## Msantd3 Myb/SANT-like DNA-binding domain-containing protein 3, Mus musculus

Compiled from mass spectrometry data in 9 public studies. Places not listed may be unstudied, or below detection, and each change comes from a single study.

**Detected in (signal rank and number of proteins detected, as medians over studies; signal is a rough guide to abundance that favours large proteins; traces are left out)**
pluripotent stem cells  no. 3500 of 7000 (1 study)
neural progenitor cells  no. 4300 of 6300 (1 study)

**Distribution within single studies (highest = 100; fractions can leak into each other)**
fractions of neural stem cells: nucleus 100, whole 28, cytosol 7

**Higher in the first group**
120 h vs 0 h, in mouse embryonic stem cell-derived gastruloids: quantified only in 120 h (n=3)

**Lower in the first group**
48 h of epiblast-like cell induction vs untreated, in mouse embryonic stem cells (E14TG2a) differentiated towards epiblast-like cells: 2.7-fold (n=4)
72 h of epiblast-like cell induction vs untreated, in mouse embryonic stem cells (E14TG2a) differentiated towards epiblast-like cells: 2.2-fold (n=4)
epiblast-like cells (48 h differentiation) vs naive embryonic stem cells, both wild type, in epiblast-like cells differentiated for 48 h from mouse J1 embryonic stem cells vs naive mouse J1 embryonic stem cells cultured in 2i/LIF: 2.2-fold (n=3)
Ctu1 knockout vs control, both with 50 nM rapamycin, in mouse EPP2 pancreatic cancer cells with doxycycline-induced Cas9: 1.9-fold (n=5)
Elp3 knockout vs control, both with 50 nM rapamycin, in mouse EPP2 pancreatic cancer cells with doxycycline-induced Cas9: 1.7-fold (n=5)
6-AN/Cys@ZIF-8 (24 h) vs untreated, in mouse Hepa1-6 hepatoma cells: 1.6-fold (n=4)

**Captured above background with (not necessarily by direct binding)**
Mta2-GFP pull-down vs untagged control pull-down, both after Mbd3 deletion, in anti-GFP pull-downs from nuclear extracts of mouse E14 embryonic stem cells: quantified only in Mta2 bait Mbd3 deleted (n=3, technical repeats)

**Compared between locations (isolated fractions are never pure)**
nucleus vs whole cell input, in mouse neural stem cells: 3.5-fold higher (n=4)
nucleus vs cytosol, in mouse neural stem cells: 13-fold higher (n=4)